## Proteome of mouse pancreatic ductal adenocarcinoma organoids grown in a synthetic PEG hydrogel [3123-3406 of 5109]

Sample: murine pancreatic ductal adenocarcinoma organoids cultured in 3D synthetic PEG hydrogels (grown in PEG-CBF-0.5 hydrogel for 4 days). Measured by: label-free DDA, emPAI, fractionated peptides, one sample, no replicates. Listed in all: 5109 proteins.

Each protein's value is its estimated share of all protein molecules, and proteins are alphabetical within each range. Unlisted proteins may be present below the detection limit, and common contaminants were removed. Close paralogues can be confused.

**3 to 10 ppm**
- Aak1 (AP2-associated protein kinase 1)
- Aars2 (Alanine--tRNA ligase, mitochondrial)
- Abcc5 (ATP-binding cassette sub-family C member 5)
- Acap2 (Arf-GAP with coiled-coil, ANK repeat and PH domain-containing protein 2)
- Acot8 (Acyl-coenzyme A thioesterase 8)
- Acp5 (Tartrate-resistant acid phosphatase type 5)
- Acp6 (Lysophosphatidic acid phosphatase type 6)
- Acsf2 (Medium-chain acyl-CoA ligase ACSF2, mitochondrial)
- Acy3 (N-acyl-aromatic-L-amino acid amidohydrolase (carboxylate-forming))
- Adprs (ADP-ribosylhydrolase ARH3)
- Agfg2 (Arf-GAP domain and FG repeat-containing protein 2)
- Akap1 (A-kinase anchor protein 1, mitochondrial)
- Aldh4a1 (Delta-1-pyrroline-5-carboxylate dehydrogenase, mitochondrial)
- Ankmy2 (Ankyrin repeat and MYND domain-containing protein 2)
- Ankrd49 (Ankyrin repeat domain-containing protein 49)
- Ano6 (Anoctamin-6)
- Anp32e (Acidic leucine-rich nuclear phosphoprotein 32 family member E)
- Apip (Methylthioribulose-1-phosphate dehydratase)
- Arfip2 (Arfaptin-2)
- Arl1 (ADP-ribosylation factor-like protein 1)
- Armc8 (Armadillo repeat-containing protein 8)
- Arpc1a (Actin-related protein 2/3 complex subunit 1A)
- Asap2 (Arf-GAP with SH3 domain, ANK repeat and PH domain-containing protein 2)
- Atg16l1 (Autophagy-related protein 16-1)
- Atpaf2 (ATP synthase mitochondrial F1 complex assembly factor 2)
- Bacc1 (BPTF-associated chromatin complex component 1)
- Baiap2l1 (BAR/IMD domain-containing adapter protein 2-like 1)
- Bpgm (Bisphosphoglycerate mutase)
- Brix1 (Ribosome biogenesis protein BRX1 homolog)
- Bsdc1 (BSD domain-containing protein 1)
- C1galt1 (Glycoprotein-N-acetylgalactosamine 3-beta-galactosyltransferase 1)
- Cc2d1a (Coiled-coil and C2 domain-containing protein 1A)
- Ccdc117 (Coiled-coil domain-containing protein 117)
- Ccdc51 (Mitochondrial potassium channel)
- Cdc40 (Pre-mRNA-processing factor 17)
- Cdca3 (Cell division cycle-associated protein 3)
- Cebpz (CCAAT/enhancer-binding protein zeta)
- Cep43 (Centrosomal protein 43)
- Cetn2 (Centrin-2)
- Chm (Rab proteins geranylgeranyltransferase component A 1)
- Cip2a (Protein CIP2A)
- Clca1 (Calcium-activated chloride channel regulator 1)
- Clcc1 (Chloride channel CLIC-like protein 1)
- Clpb (Mitochondrial disaggregase)
- Cmbl (Carboxymethylenebutenolidase homolog)
- Cmss1 (Protein CMSS1)
- Cmtr1 (Cap-specific mRNA (nucleoside-2'-O-)-methyltransferase 1)
- Cog1 (Conserved oligomeric Golgi complex subunit 1)
- Cog7 (Conserved oligomeric Golgi complex subunit 7)
- Col1a2 (Collagen alpha-2(I) chain)
- Coq5 (2-methoxy-6-polyprenyl-1,4-benzoquinol methylase, mitochondrial)
- Cox15 (Heme A synthase COX15)
- Cst3 (Cystatin-C)
- Ctnna2 (Catenin alpha-2)
- Cul4a (Cullin-4A)
- Cwc22 (Pre-mRNA-splicing factor CWC22 homolog)
- Cyp3a13 (Cytochrome P450 3A13)
- Dcaf5 (DDB1- and CUL4-associated factor 5)
- Dck (Deoxycytidine kinase)
- Dctn5 (Dynactin subunit 5)
- Ddx31 (ATP-dependent DNA helicase DDX31)
- Dis3l2 (DIS3-like exonuclease 2)
- Dnajc21 (DnaJ homolog subfamily C member 21)
- Dock7 (Dedicator of cytokinesis protein 7)
- Dph2 (2-(3-amino-3-carboxypropyl)histidine synthase subunit 2)
- Dpp7 (Dipeptidyl peptidase 2)
- Dus3l (tRNA-dihydrouridine(47) synthase [NAD(P)(+)]-like)
- Ecpas (Proteasome adapter and scaffold protein ECM29)
- Eef1akmt2 (EEF1A lysine methyltransferase 2)
- Efnb2 (Ephrin-B2)
- Ehmt2 (Histone-lysine N-methyltransferase EHMT2)
- Eif1ad (Probable RNA-binding protein EIF1AD)
- Eif2b5 (Translation initiation factor eIF2B subunit epsilon)
- Eif2d (Eukaryotic translation initiation factor 2D)
- Endod1 (Endonuclease domain-containing 1 protein)
- Eral1 (GTPase Era, mitochondrial)
- Erc1 (ELKS/Rab6-interacting/CAST family member 1)
- Ercc6l (DNA excision repair protein ERCC-6-like)
- Exoc2 (Exocyst complex component 2)
- Exoc4 (Exocyst complex component 4)
- Eya3 (Protein phosphatase EYA3)
- F2rl1 (Proteinase-activated receptor 2)
- Fads2 (Acyl-CoA 6-desaturase)
- Fam3a (Protein FAM3A)
- Fam76b (Protein FAM76B)
- Fam98a (Protein FAM98A)
- Fbxo6 (F-box only protein 6)
- Filip1l (Filamin A-interacting protein 1-like)
- Fkbp9 (Peptidyl-prolyl cis-trans isomerase FKBP9)
- Fnbp4 (Formin-binding protein 4)
- Frk (Tyrosine-protein kinase FRK)
- Frmd8 (FERM domain-containing protein 8)
- Fto (Alpha-ketoglutarate-dependent dioxygenase FTO)
- Gcc2 (GRIP and coiled-coil domain-containing protein 2)
- Gfm2 (Ribosome-releasing factor 2, mitochondrial)
- Ggps1 (Geranylgeranyl pyrophosphate synthase)
- Glipr2 (Golgi-associated plant pathogenesis-related protein 1)
- Glmn (Glomulin)
- Golim4 (Golgi integral membrane protein 4)
- Gpaa1 (GPI-anchor transamidase component GPAA1)
- Gpat4 (Glycerol-3-phosphate acyltransferase 4)
- Grk2 (Beta-adrenergic receptor kinase 1)
- Gtse1 (G2 and S phase-expressed protein 1)
- Hccs (Holocytochrome c-type synthase)
- Hdac3 (Histone deacetylase 3)
- Hdhd2 (Haloacid dehalogenase-like hydrolase domain-containing protein 2)
- Hip1r (Huntingtin-interacting protein 1-related protein)
- Hmgcr (3-hydroxy-3-methylglutaryl-coenzyme A reductase)
- Homer3 (Homer protein homolog 3)
- Hsdl2 (Hydroxysteroid dehydrogenase-like protein 2)
- Ints12 (Integrator complex subunit 12)
- Ints3 (Integrator complex subunit 3)
- Ints4 (Integrator complex subunit 4)
- Irf6 (Interferon regulatory factor 6)
- Itsn2 (Intersectin-2)
- Kctd10 (BTB/POZ domain-containing adapter for CUL3-mediated RhoA degradation protein 3)
- Kdsr (3-ketodihydrosphingosine reductase)
- Kif20b (Kinesin-like protein KIF20B)
- Kyat1 (Kynurenine--oxoglutarate transaminase 1)
- Lancl2 (LanC-like protein 2)
- Lclat1 (Lysocardiolipin acyltransferase 1)
- Lztfl1 (Leucine zipper transcription factor-like protein 1)
- Maip1 (m-AAA protease-interacting protein 1, mitochondrial)
- Mbd2 (Methyl-CpG-binding domain protein 2)
- Mboat7 (Membrane-bound acylglycerophosphatidylinositol O-acyltransferase MBOAT7)
- Med15 (Mediator of RNA polymerase II transcription subunit 15)
- Men1 (Menin)
- Mettl3 (N(6)-adenosine-methyltransferase catalytic subunit METTL3)
- Mfsd10 (Major facilitator superfamily domain-containing protein 10)
- Micall2 (MICAL-like protein 2)
- Mob4 (MOB-like protein phocein)
- Mpi (Mannose-6-phosphate isomerase)
- Mprip (Myosin phosphatase Rho-interacting protein)
- Mpzl2 (Myelin protein zero-like protein 2)
- Mrgbp (MRG/MORF4L-binding protein)
- Mrpl27 (Large ribosomal subunit protein bL27m)
- Mrpl47 (Large ribosomal subunit protein uL29m)
- Mrpl49 (Large ribosomal subunit protein mL49)
- Mrpl9 (Large ribosomal subunit protein bL9m)
- Mrps7 (Small ribosomal subunit protein uS7m)
- Myo5b (Unconventional myosin-Vb)
- Nacc1 (Nucleus accumbens-associated protein 1)
- Nadk (NAD kinase)
- Naga (Alpha-N-acetylgalactosaminidase)
- Naxe (NAD(P)H-hydrate epimerase)
- Nceh1 (Neutral cholesterol ester hydrolase 1)
- Ndrg2 (Protein NDRG2)
- Nek9 (Serine/threonine-protein kinase Nek9)
- Nenf (Neudesin)
- Nkrf (NF-kappa-B-repressing factor)
- Noc2l (Nucleolar complex protein 2 homolog)
- Noc3l (Nucleolar complex protein 3 homolog)
- Noc4l (Nucleolar complex protein 4 homolog)
- Npepl1 (Probable aminopeptidase NPEPL1)
- Nsmce3 (Non-structural maintenance of chromosomes element 3 homolog)
- Nsun5 (28S rRNA (cytosine-C(5))-methyltransferase)
- Nt5dc3 (5'-nucleotidase domain-containing protein 3)
- Nudt16l1 (Tudor-interacting repair regulator protein)
- Nudt4 (Diphosphoinositol polyphosphate phosphohydrolase 2)
- Nxn (Nucleoredoxin)
- Ogfr (Opioid growth factor receptor)
- Optn (Optineurin)
- Osbpl9 (Oxysterol-binding protein-related protein 9)
- Ovca2 (Esterase OVCA2)
- Oxsm (3-oxoacyl-[acyl-carrier-protein] synthase, mitochondrial)
- Patj (InaD-like protein)
- Pcm1 (Pericentriolar material 1 protein)
- Pdcd4 (Programmed cell death protein 4)
- Pdcl (Phosducin-like protein)
- Pdpk1 (3-phosphoinositide-dependent protein kinase 1)
- Pds5b (Sister chromatid cohesion protein PDS5 homolog B)
- Pelp1 (Proline-, glutamic acid- and leucine-rich protein 1)
- Phactr4 (Phosphatase and actin regulator 4)
- Phf14 (PHD finger protein 14)
- Phlda2 (Pleckstrin homology-like domain family A member 2)
- Pi4k2a (Phosphatidylinositol 4-kinase type 2-alpha)
- Pigt (GPI-anchor transamidase component PIGT)
- Pik3c2a (Phosphatidylinositol 4-phosphate 3-kinase C2 domain-containing subunit alpha)
- Pik3r1 (Phosphatidylinositol 3-kinase regulatory subunit alpha)
- Pip5k1a (Phosphatidylinositol 4-phosphate 5-kinase type-1 alpha)
- Pkp4 (Plakophilin-4)
- Plat (Tissue-type plasminogen activator)
- Plcg1 (1-phosphatidylinositol 4,5-bisphosphate phosphodiesterase gamma-1)
- Plekhg3 (Pleckstrin homology domain-containing family G member 3)
- Ppp3r1 (Calcineurin subunit B type 1)
- Prim1 (DNA primase small subunit)
- Prim2 (DNA primase large subunit)
- Prkab1 (5'-AMP-activated protein kinase subunit beta-1)
- Prkacb (cAMP-dependent protein kinase catalytic subunit beta)
- Prkca (Protein kinase C alpha type)
- Prp4k (Serine/threonine-protein kinase PRP4 homolog)
- Prpsap2 (Phosphoribosyl pyrophosphate synthase-associated protein 2)
- Psme3ip1 (PSME3-interacting protein)
- Ptges2 (Prostaglandin E synthase 2)
- Pus10 (tRNA pseudouridine synthase Pus10)
- Pusl1 (tRNA pseudouridine synthase-like 1)
- Q80X32 (UPF0461 protein C5orf24 homolog)
- Qrich1 (Transcriptional regulator QRICH1)
- Rab38 (Ras-related protein Rab-38)
- Rabggtb (Geranylgeranyl transferase type-2 subunit beta)
- Rars2 (Probable arginine--tRNA ligase, mitochondrial)
- Rbbp5 (Retinoblastoma-binding protein 5)
- Rbis (Ribosomal biogenesis factor)
- Reep6 (Receptor expression-enhancing protein 6)
- Rell1 (RELT-like protein 1)
- Rhot2 (Mitochondrial Rho GTPase 2)
- Rif1 (Telomere-associated protein RIF1)
- Riok2 (Serine/threonine-protein kinase RIO2)
- Riox1 (Ribosomal oxygenase 1)
- Rnaseh1 (Ribonuclease H1)
- Rnaseh2a (Ribonuclease H2 subunit A)
- Rnf213 (E3 ubiquitin-protein ligase RNF213)
- Rps6ka4 (Ribosomal protein S6 kinase alpha-4)
- Rrp15 (RRP15-like protein)
- Rrp7a (Ribosomal RNA-processing protein 7 homolog A)
- Rwdd1 (RWD domain-containing protein 1)
- Sap130 (Histone deacetylase complex subunit SAP130)
- Sars2 (Serine--tRNA ligase, mitochondrial)
- Sbno1 (Protein strawberry notch homolog 1)
- Sdf2l1 (Stromal cell-derived factor 2-like protein 1)
- Sdhc (Succinate dehydrogenase cytochrome b560 subunit, mitochondrial)
- Sel1l (Protein sel-1 homolog 1)
- Sfxn3 (Sideroflexin-3)
- Sh3pxd2b (SH3 and PX domain-containing protein 2B)
- Sike1 (Suppressor of IKBKE 1)
- Skt (Sickle tail protein)
- Slc16a3 (Monocarboxylate transporter 4)
- Slc25a15 (Mitochondrial ornithine transporter 1)
- Slc25a30 (Kidney mitochondrial carrier protein 1)
- Slc29a1 (Equilibrative nucleoside transporter 1)
- Slc30a7 (Zinc transporter 7)
- Slc35b2 (Adenosine 3'-phospho 5'-phosphosulfate transporter 1)
- Slc67a1 (Solute carrier family 22 member 18)
- Smad2 (Mothers against decapentaplegic homolog 2)
- Smpd3 (Sphingomyelin phosphodiesterase 3)
- Smtnl2 (Smoothelin-like protein 2)
- Smyd5 (Protein-lysine N-trimethyltransferase SMYD5)
- Sntb2 (Beta-2-syntrophin)
- St14 (Suppressor of tumorigenicity 14 protein homolog)
- Stambpl1 (AMSH-like protease)
- Stat3 (Signal transducer and activator of transcription 3)
- Stim1 (Stromal interaction molecule 1)
- Stk38l (Serine/threonine-protein kinase 38-like)
- Stn1 (CST complex subunit STN1)
- Strn4 (Striatin-4)
- Stx11 (Syntaxin-11)
- Stx3 (Syntaxin-3)
- Sugp1 (SURP and G-patch domain-containing protein 1)
- Sumf2 (Inactive C-alpha-formylglycine-generating enzyme 2)
- Suox (Sulfite oxidase, mitochondrial)
- Swap70 (Switch-associated protein 70)
- Syvn1 (E3 ubiquitin-protein ligase synoviolin)
- Tacstd2 (Tumor-associated calcium signal transducer 2)
- Tbcd (Tubulin-specific chaperone D)
- Tbl1xr1 (F-box-like/WD repeat-containing protein TBL1XR1)
- Tdp2 (Tyrosyl-DNA phosphodiesterase 2)
- Tex10 (Testis-expressed protein 10)
- Thoc3 (THO complex subunit 3)
- Tjp3 (Tight junction protein ZO-3)
- Tmem209 (Transmembrane protein 209)
- Tmem30a (Cell cycle control protein 50A)
- Tmem63a (Mechanosensitive cation channel TMEM63A)
- Tmtc3 (Protein O-mannosyl-transferase TMTC3)
- Tsen34 (tRNA-splicing endonuclease subunit Sen34)
- Tspan13 (Tetraspanin-13)
- Ttc5 (Tetratricopeptide repeat protein 5)
- Txndc9 (Thioredoxin domain-containing protein 9)
- Uxs1 (UDP-glucuronic acid decarboxylase 1)
- Vcpip1 (Deubiquitinating protein VCPIP1)
- Vps18 (Vacuolar protein sorting-associated protein 18 homolog)
- Vps26c (Vacuolar protein sorting-associated protein 26C)
- Wdr11 (WD repeat-containing protein 11)
- Wdr26 (WD repeat-containing protein 26)
- Wdr45 (WD repeat domain phosphoinositide-interacting protein 4)
- Wdr48 (WD repeat-containing protein 48)
- Wdr73 (Integrator complex assembly factor WDR73)
- Wipf2 (WAS/WASL-interacting protein family member 2)
- Xpot (Exportin-T)
- Xrcc1 (DNA repair protein XRCC1)
- Xrcc5 (X-ray repair cross-complementing protein 5)
- Yrdc (Threonylcarbamoyl-AMP synthase)
- Znf326 (DBIRD complex subunit ZNF326)
- Zng1 (Zinc-regulated GTPase metalloprotein activator 1)
- Zw10 (Centromere/kinetochore protein zw10 homolog)